**acp1 Low molecular weight phosphotyrosine protein phosphatase in Danio rerio**

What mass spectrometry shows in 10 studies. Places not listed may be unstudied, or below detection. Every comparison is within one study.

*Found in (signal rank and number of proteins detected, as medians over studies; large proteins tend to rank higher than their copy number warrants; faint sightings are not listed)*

liver  rank 1000 of 5200 (1 study)
endothelial cells  rank 640 of 2000 (1 study)
gastrointestinal tract  rank 710 of 1700 (1 study)
embryo  rank 710 of 1500 (1 study)
PAC2 cells  rank 1500 of 6400 (1 study)
ventricle  rank 1500 of 5000 (1 study)
atrium  rank 1600 of 5300 (1 study)
larval trunk  rank 1700 of 5700 (1 study)
sperm  rank 1600 of 4700 (1 study)
eye  rank 1500 of 2700 (1 study)

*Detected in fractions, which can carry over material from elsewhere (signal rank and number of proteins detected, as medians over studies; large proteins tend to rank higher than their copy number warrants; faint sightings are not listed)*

lens, cortex  rank 420 of 1600 (1 study)

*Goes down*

day 28 (late stationary phase) vs day 4 (early exponential phase) — zebrafish PAC2 embryonic cell line cultured cells — 1.5x (n=3)